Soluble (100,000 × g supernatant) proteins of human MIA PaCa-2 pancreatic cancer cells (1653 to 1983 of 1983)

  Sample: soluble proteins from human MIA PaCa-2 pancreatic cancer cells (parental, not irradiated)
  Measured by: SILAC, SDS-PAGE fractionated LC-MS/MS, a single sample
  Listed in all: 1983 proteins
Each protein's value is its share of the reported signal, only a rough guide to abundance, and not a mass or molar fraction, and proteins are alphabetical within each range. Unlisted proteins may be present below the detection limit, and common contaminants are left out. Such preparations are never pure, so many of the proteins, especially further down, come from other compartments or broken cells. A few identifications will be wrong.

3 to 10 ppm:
ACAA1: usual location: peroxisome; ACSS2: usual location: cytoplasm and cytosol; ACTR1A/ACTR1B: usual location: cytoplasm and cytoskeleton; ADO; ADRM1: usual location: cytoplasm and nucleus; AFDN: usual location: cell junction and adherens junction; AGA: usual location: lysosome; AIF1L: usual location: cytoplasm and cytoskeleton; ALKBH7: usual location: mitochondrion; AP1S1: usual location: Golgi and cytoplasmic vesicle membrane; ARFGAP1: usual location: cytoplasm and Golgi; ARHGEF1: usual location: cytoplasm and membrane.
ASS1: usual location: cytoplasm and cytosol; ATF7IP: usual location: nucleus; ATP1A1: usual location: cell membrane and basolateral cell membrane; ATP5PO: usual location: mitochondrion; BABAM1: usual location: cytoplasm and nucleus; BAG2; BAX: usual location: mitochondrion and cytoplasm; BLOC1S2: usual location: cytoplasm and cytoskeleton; BRK1: usual location: cytoplasm and cytoskeleton; C14orf119: usual location: mitochondrion; CAPRIN1: usual location: cytoplasm and cytoplasmic ribonucleoprotein granule; CARD17P: usual location: cytoplasm.
CASP7: usual location: cytoplasm and cytosol; CASTOR1: usual location: cytoplasm and cytosol; CCNB1: usual location: cytoplasm and nucleus; CD109: usual location: cell membrane; CDC26: usual location: nucleus; CEP250: usual location: cytoplasm and perinuclear region; CGGBP1: usual location: nucleus; CHMP2B: usual location: cytoplasm and cytosol; CLINT1: usual location: cytoplasm and perinuclear region; CLPX: usual location: mitochondrion; CMTR1: usual location: nucleus; CNPY3: usual location: endoplasmic reticulum.
COMMD10: usual location: cytoplasm and nucleus; COX19: usual location: cytoplasm and cytosol; CRLF3: usual location: cytoplasm; CRYZL1: usual location: early endosome; CTNNA1/CTNNA2: usual location: cytoplasm and cytoskeleton; CYHR1; DERA: usual location: cytoplasm and cytoplasmic granule; DIS3: usual location: cytoplasm and nucleus; DNM2/DNM1: usual location: cytoplasm and cytoskeleton; DNMT1: usual location: nucleus; DYNC1LI1: usual location: cytoplasm and chromosome; EIF3J: usual location: cytoplasm.
EIF3L: usual location: cytoplasm; EIF4E2: usual location: cytoplasm and p-body; ELAVL1: usual location: cytoplasm and nucleus; EPB41L2: usual location: cytoplasm and cytoskeleton; EPS15: usual location: cytoplasm and cell membrane; ESYT1: usual location: endoplasmic reticulum and cell membrane; EXOSC2: usual location: cytoplasm and nucleus; FAIM: usual location: cytoplasm; FAM107B; FGF2: usual location: secreted and nucleus; GAMT; GLRX: usual location: cytoplasm.
GNL1; GOLGA4: usual location: cytoplasm and Golgi; GOLGB1: usual location: Golgi; GPHN: usual location: postsynaptic cell membrane and cell membrane; GTF2F2: usual location: nucleus; GUSB: usual location: lysosome; H1-2/H1-4/H1-3/…: usual location: nucleus and chromosome; H1-5: usual location: nucleus and chromosome; HECTD1; HGH1; HMGCL: usual location: mitochondrion and peroxisome; HMGN1: usual location: nucleus and cytoplasm.
IAH1; IBA57: usual location: mitochondrion; IFIT5: usual location: cell projection and ruffle membrane; INF2: usual location: cytoplasm and perinuclear region; INIP: usual location: nucleus; IPO11: usual location: cytoplasm and nucleus; IRF2BPL: usual location: nucleus; ITGB1: usual location: cell membrane and cell projection; ITGB4: usual location: cell membrane and cell junction; KIF1A: usual location: cytoplasm and cytoskeleton; KIF2C: usual location: cytoplasm and cytoskeleton; KPNA1/KPNA6/KPNA5: usual location: cytoplasm and nucleus.
LAMC1: usual location: secreted and extracellular space; LIMD2: usual location: cytoplasm and nucleus; LRRC59: usual location: microsome membrane and endoplasmic reticulum; LSM12: usual location: cytoplasm; LYRM2: usual location: mitochondrion; LYRM7: usual location: mitochondrion; LYSMD2/LYSMD1; MAP2K1: usual location: cytoplasm and cytoskeleton; MAPKAPK2: usual location: cytoplasm and nucleus; MARCKS: usual location: cell membrane and cytoplasm; MEA1; MMS19: usual location: nucleus and cytoplasm.
MRFAP1: usual location: nucleus and cytoplasm; MRPS34: usual location: mitochondrion; MSRB2: usual location: mitochondrion; MTHFS: usual location: cytoplasm; MTMR1: usual location: cell membrane and cytoplasm; MTMR6: usual location: cytoplasm and endoplasmic reticulum; MYO6: usual location: Golgi and nucleus; MYPN: usual location: cytoplasm and nucleus; NARS2: usual location: mitochondrion; NCAPD2: usual location: nucleus and cytoplasm; NCAPH: usual location: nucleus and cytoplasm; NCBP1: usual location: nucleus and cytoplasm.
NCL: usual location: nucleus and nucleolus; NDUFAF3: usual location: nucleus and mitochondrion; NRAS/KRAS/HRAS: usual location: cell membrane and Golgi; NUDT12: usual location: cytoplasm and peroxisome; NUDT15; NUDT16: usual location: nucleus and nucleoplasm; NUP62: usual location: nucleus and nuclear pore complex; NXN: usual location: cytoplasm and cytosol; OPLAH: usual location: cytoplasm and cytosol; OPTN: usual location: cytoplasm and perinuclear region; OSBP: usual location: cytoplasm and cytosol; PALD1: usual location: cytoplasm and cytosol.
PALM: usual location: cell membrane and cell projection; PANK3/PANK1: usual location: cytoplasm; PANK4: usual location: cytoplasm; PAWR: usual location: cytoplasm and nucleus; PCLAF: usual location: nucleus and cytoplasm; PDAP1; PDLIM2: usual location: cytoplasm and nucleus; PDP1: usual location: mitochondrion; PDPR: usual location: mitochondrion; PDSS2: usual location: mitochondrion; PDXP: usual location: cytoplasm and cytosol; PDZD11: usual location: secreted and cytoplasm.
PEX19: usual location: cytoplasm and peroxisome; PKN1: usual location: cytoplasm and nucleus; PLA2G15: usual location: lysosome and secreted; POLDIP3: usual location: nucleus and cytoplasm; POLR2G: usual location: nucleus; POLR2I: usual location: nucleus and nucleolus; POLR2M; PPDPF; PPOX: usual location: mitochondrion; PPP1R11; PPP1R18: usual location: cytoplasm and cytoskeleton; PPP4R2: usual location: cytoplasm and cytoskeleton.
PRKAG1; PRPF19: usual location: nucleus and nucleoplasm; PSMC5: usual location: cytoplasm and nucleus; PTAR1; RAB27B: usual location: membrane and late endosome; RAB35: usual location: cell membrane and membrane; RAB4A: usual location: membrane and cytoplasm; RAB5B: usual location: cell membrane and early endosome membrane; RAB8A: usual location: cell membrane and Golgi; RABEP2: usual location: cytoplasm and early endosome; RABEPK: usual location: cytoplasm and endosome membrane; RANBP2/RGPD1/RGPD2/…: usual location: nucleus and nuclear pore complex.
RANGRF: usual location: nucleus and cytoplasm; RAP1B/RAP1BL/RAP1A: usual location: cell membrane and cytoplasm; RAP2B/RAP2C/RAP2A: usual location: recycling endosome membrane; RAPH1: usual location: cell membrane and cell projection; RBBP9; RFC3: usual location: nucleus; RFC4: usual location: nucleus; RFC5: usual location: nucleus; RNF40: usual location: nucleus; RP2: usual location: cell membrane and cell projection; RPL24: usual location: cytoplasm; RPS26/RPS26P11: usual location: cytoplasm and cytosol.
RPUSD2; RRAGA/RRAGB: usual location: cytoplasm and nucleus; RTF1: usual location: nucleus and nucleoplasm; SDHAF4: usual location: mitochondrion; SEC16A: usual location: endoplasmic reticulum and Golgi; SEC22B: usual location: endoplasmic reticulum and Golgi; SF3B1: usual location: nucleus; SF3B6: usual location: nucleus; SFPQ: usual location: nucleus and cytoplasm; SGSH: usual location: lysosome; SH3GLB2: usual location: cytoplasm; SH3KBP1: usual location: cytoplasm and cytoskeleton.
SHC1/SHC2: usual location: cytoplasm and cell junction; SLC12A2: usual location: basolateral cell membrane; SLTM: usual location: nucleus; SLX9: usual location: nucleus and nucleolus; SMAD4/SREBF2: usual location: cytoplasm and nucleus; SNF8: usual location: cytoplasm and endosome membrane; SNRNP200: usual location: nucleus; SNX17: usual location: cytoplasm and early endosome; SPC25: usual location: nucleus and chromosome; SQSTM1: usual location: cytoplasmic vesicle and autophagosome; SRGAP1/SRGAP2; SSH3: usual location: cytoplasm and cytoskeleton.
SUB1: usual location: nucleus; TCOF1: usual location: nucleus and nucleolus; THEM4: usual location: cell membrane and cell projection; THG1L: usual location: cytoplasm and mitochondrion; TK2: usual location: mitochondrion; TMEM263: usual location: membrane; TNKS1BP1: usual location: nucleus and cytoplasm; TPP2: usual location: cytoplasm and nucleus; TRAPPC1: usual location: Golgi and endoplasmic reticulum; TRAPPC4: usual location: postsynaptic cell membrane and Golgi; TRIM25: usual location: cytoplasm and stress granule; TRUB1: usual location: nucleus and cytoplasm.
TXLNB; TXLNG: usual location: nucleus and cytoplasm; UBE2T: usual location: nucleus; UBL4A: usual location: cytoplasm and cytosol; UBR7; UFD1: usual location: nucleus and cytoplasm; UNG: usual location: mitochondrion and nucleus; UQCRC2: usual location: mitochondrion; USP47: usual location: cytoplasm; USP8: usual location: cytoplasm and nucleus; USP9X/USP9Y: usual location: cytoplasm and cytosol; UTP14A: usual location: nucleus and nucleolus.
VPS28: usual location: cell membrane and late endosome membrane; VTI1B: usual location: early endosome membrane and late endosome membrane; WDHD1: usual location: nucleus and nucleoplasm; XIAP: usual location: cytoplasm and nucleus; XYLB; ZC3H11A: usual location: nucleus; ZC3H14: usual location: nucleus and cytoplasm; ZC3HAV1: usual location: cytoplasm and nucleus; ZNF207: usual location: nucleus and chromosome.

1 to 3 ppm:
ADD1: usual location: cytoplasm and cytoskeleton; ANLN: usual location: nucleus and cytoplasm; ARL8A/ARL8B: usual location: late endosome membrane and lysosome; ASRGL1: usual location: cytoplasm; CDC42EP4: usual location: endomembrane system and cytoplasm; CDK12: usual location: nucleus; CDK6: usual location: cytoplasm and nucleus; CENPF: usual location: cytoplasm and perinuclear region; CFAP44: usual location: cell projection and cilium; CHMP2A: usual location: late endosome membrane and nucleus; CHP1: usual location: nucleus and cytoplasm; CTNNBIP1: usual location: cytoplasm and nucleus; CTSL: usual location: lysosome and apical cell membrane; DAP; DDA1; DDX21: usual location: nucleus and nucleolus; DUS3L; FERMT1: usual location: cytoplasm and cytoskeleton; GALNS: usual location: lysosome; GNG12: usual location: cell membrane.
GOLGA5: usual location: Golgi; GOSR1: usual location: Golgi; GPX4: usual location: mitochondrion and cytoplasm; GSTT1: usual location: cytoplasm; HDDC3; HDGFL2: usual location: nucleus and cytoplasm; HEMK2: usual location: nucleus; HSCB: usual location: cytoplasm and mitochondrion; HTRA2: usual location: mitochondrion and endoplasmic reticulum; IMPACT: usual location: cytoplasm; KIF4A/KIF4B: usual location: nucleus and cytoplasm; KLC2: usual location: cytoplasm and cytoskeleton; L3HYPDH; LAMTOR1: usual location: lysosome and late endosome membrane; LEMD2: usual location: nucleus and cytoplasm; LRRC20; LUZP1: usual location: cytoplasm and cytoskeleton; MAP1S: usual location: nucleus and cytoplasm; MAP7D3: usual location: cytoplasm and cytoskeleton; METTL26.
MTA2: usual location: nucleus; MYO1C: usual location: cytoplasm and nucleus; MYOF: usual location: cell membrane and nucleus; NME6; NSDHL: usual location: endoplasmic reticulum and lipid droplet; NT5E: usual location: cell membrane; OARD1: usual location: nucleus and nucleoplasm; OSBPL11/OSBPL10: usual location: late endosome membrane and Golgi; PACSIN2: usual location: cytoplasm and cytoskeleton; POLR1D: usual location: nucleus and nucleolus; PPP3R1/PPP3R2: usual location: cytoplasm and cytosol; PPP4R3A: usual location: cytoplasm and cytoskeleton; PRRC2C: usual location: cytoplasm and stress granule; PTP4A2/PTP4A1: usual location: cell membrane and early endosome; PTPN12: usual location: cytoplasm and cell junction; RAB22A: usual location: endosome membrane and cell membrane; RAB43: usual location: cytoplasmic vesicle and phagosome; RAB5A: usual location: cell membrane and early endosome membrane; RBM22: usual location: nucleus and cytoplasm; RBM26/RBM27.
RBM4B/RBM4: usual location: nucleus and nucleolus; RHOC: usual location: cell membrane and cleavage furrow; RIPK1: usual location: cytoplasm and cell membrane; RNMT: usual location: nucleus; RPAP3; RPL23A: usual location: cytoplasm and nucleus; RPS12: usual location: cytoplasm and nucleus; RPS19: usual location: cytoplasm and nucleus; RRAS2: usual location: cell membrane and Golgi; RRBP1: usual location: endoplasmic reticulum; S100A10; SCAF8: usual location: nucleus; SELENOF: usual location: endoplasmic reticulum; SH3GLB1: usual location: cytoplasm and Golgi; SLC25A6/SLC25A5: usual location: mitochondrion and membrane; SLC35A4: usual location: mitochondrion; SNRPB2: usual location: nucleus; SPRY2: usual location: cytoplasm and cytoskeleton; SRRT: usual location: nucleus and nucleoplasm; STMN3: usual location: Golgi and cell projection.
STRIP1/STRIP2: usual location: cytoplasm; SUPT5H: usual location: nucleus; SVIL: usual location: cell membrane and cytoplasm; SYMPK: usual location: cytoplasm and cytoskeleton; TBC1D2: usual location: cytoplasm and cytoplasmic vesicle; TRMT11: usual location: cytoplasm; TSC22D3: usual location: cytoplasm and nucleus; TXNL4B: usual location: nucleus; WIPF2: usual location: cytoplasm and cytoskeleton; ZNRD2: usual location: cytoplasm.

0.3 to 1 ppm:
ARFGAP2: usual location: cytoplasm and Golgi; BLOC1S1: usual location: mitochondrion and cytoplasm; C9orf40; CLIP2: usual location: cytoplasm and cytoskeleton; CSRP2: usual location: nucleus; EOGT: usual location: endoplasmic reticulum; FXR1: usual location: cytoplasm and cytoplasmic ribonucleoprotein granule; GEMIN6: usual location: nucleus and nucleoplasm; NFKB1: usual location: cytoplasm and nucleus; NSRP1: usual location: nucleus; NUFIP2: usual location: nucleus and cytoplasm; PRPF4: usual location: nucleus; Q6ZSR9 (Uncharacterized protein FLJ45252); TNFRSF10B: usual location: membrane; UBR2: usual location: nucleus and chromosome.

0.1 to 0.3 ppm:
KIF14: usual location: nucleus and cytoplasm.